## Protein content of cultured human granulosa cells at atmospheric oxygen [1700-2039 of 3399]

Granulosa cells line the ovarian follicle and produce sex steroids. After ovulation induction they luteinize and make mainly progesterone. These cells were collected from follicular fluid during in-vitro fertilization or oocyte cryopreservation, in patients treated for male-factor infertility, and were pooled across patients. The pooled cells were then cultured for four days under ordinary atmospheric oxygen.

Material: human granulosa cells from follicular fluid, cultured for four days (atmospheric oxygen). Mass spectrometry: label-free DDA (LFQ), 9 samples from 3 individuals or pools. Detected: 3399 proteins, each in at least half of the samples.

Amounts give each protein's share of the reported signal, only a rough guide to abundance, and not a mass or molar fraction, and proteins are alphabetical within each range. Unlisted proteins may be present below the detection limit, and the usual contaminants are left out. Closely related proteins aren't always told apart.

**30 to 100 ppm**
ABCF1; ABHD12; ABI1; ACIN1; ACOT7; ACOT8; ACP2; ACSF3; ACSL3; ACSS2; ACTL6A; ADPGK; ADPRS; ADSS2; AGFG1; AGL; ALG2.
ANPEP; ANXA4; ANXA7; AP1G1; APOL2; ARF5; ARL15; ARMCX1; ARMCX3; ATP11A; ATP6AP1; ATP6V0A1; ATP6V1F; AUP1; BAX; BCAT2; BCL2L13.
BIN1; BLVRA; BOLA2; BPHL; BPNT1; BRIX1; BTD; C3; CA4; CASK; CAST; CAVIN1; CD58; CD9; CDC5L; CHCHD6; CKAP5.
CLINT1; CLIP1; CLN5; CLPB; CLPTM1L; CLUH; COASY; COL4A1; COMMD1; COPS6; COPS7A; COPS8; COQ9; COX20; COX7C; CPNE1; CPSF1.
CRELD1; CRKL; CSRP1; CSTF2/CSTF2T; CTBP1; CTPS1; CUL3; CUL4A; CUL4B; DAZAP1; DDX46; DECR2; DEK; DERA; DGAT1; DIPK2A; DMAC1.
DNASE2; DNPEP; DPM3; DTYMK; DUSP3; DYNC1LI1; ECHDC3; ECPAS; EEFSEC; EIF1AX/EIF1AY; EIF2AK2; ELAC2; ELOB; EML2; EML4; ENOPH1; ERGIC2.
ETHE1; EWSR1; EXOC4; F11R; FAM114A1; FAM114A2; FERMT2; FHOD1; FUBP3; FUCA1; FUCA2; GALK1; GALNS; GCDH; GFUS; GK/GK3; GLUL.
GMPPA; GMPPB; GMPS; GNA11; GNAI1; GNAQ; GNAS; GNL3; GNPDA1; GOLGA7; GPR108; GPS1; GPT2; GRB2; GRIPAP1; GSTZ1; HDAC2.
HIP1; HSBP1; HSD17B1; HSD17B7; HTRA3; IDH3G; IPO9; IST1; ITGB3; ITPA; JUP; KSR1; LACTB2; LAMB2; LAMC1; LEMD2; LHPP.
LMCD1; LPP; LRRC8A; LSM4; LSM6; LUC7L2; LUC7L3; LXN; LYPLA1; MAN1B1; MARCKSL1; MAT2B; MCCC1; MECR; METAP1; MFN2; MICOS13.
MINPP1; MMS19; MON2; MRC2; MRPL13; MRPL19; MRPL37; MRPL4; MRPL49; MRPS23; MRPS7; MRPS9; MT-ATP8; NAA10; NAGLU; NANS; NAPG.
NAXD; NDUFA3; NDUFA7; NDUFB6; NEK9; NENF; NMT1; NNMT; NOP2; NPR3; NRDC; NSUN2; NUDT19; NUDT5; NUP54; NUP62; NUP85.
OSBP; OSBPL8; OSGEP; OXCT1; PALLD; PALS2; PARVA; PDLIM1; PDLIM7; PFAS; PFDN1; PFDN5; PHF5A; PIGT; PIN1; PLPBP; PLXDC2.
PMVK; PNPT1; PORCN; PPIL1; PPP2R2A; PPP2R5D; PPP3CA/PPP3CB; PRPF40A; PRRC1; PSAT1; PSD3; PSMB9; PSMD9; PSMF1; PTMA; PTPN11; PUF60.
PXN; PYCR1; QDPR; RAB11FIP5; RAB20; RAB27A; RAB34; RAB3GAP2; RAB5B; RAB9A; RAD50; RBM39; RBM8A; RDH14; RHBDD2; RHEB; RPA2.
RPL38; RPRD1B; RPS6KA3; RRAD; RRP1; SAP18; SCFD2; SCO2; SCRN1; SCYL1; SDF2L1; SEC23B; SEC23IP; SEC24A; SELENOT; SF3A3; SF3B4.
SF3B5; SGTA; SIL1; SLC25A12; SLC25A22; SLC38A10; SLC7A5; SMAP1; SMARCC2; SNRPB2; SNRPN/SNRPB; SNX3; SPART; SPR; SRC; SRP54; SRPRA.
SRRM2; SRRT; SRSF11; SSRP1; STAM; STAMBP; STRN; STX18; SULT1A1/SULT1A2/SULT1A4/…; SUMO1; SYAP1; TCERG1; TEX264; TGM2; TIAL1; TIMMDC1; TMED1.
TMEM109; TMEM181; TMEM33; TMT1A; TOR1AIP2; TP53BP1; TRA2B; TRAPPC3; TRMT112; TSG101; TTC19; TUBGCP5; TUSC3; TWF2; TYMP; UBAP2L; UFD1.
UFSP2; UNC13D; UPF1; UQCC2; UTRN; VAMP7; VBP1; VMP1; WBP2; WDFY1; WDR11; WDR77; XRN2; YARS2; YIPF4; ZNF207; ZW10.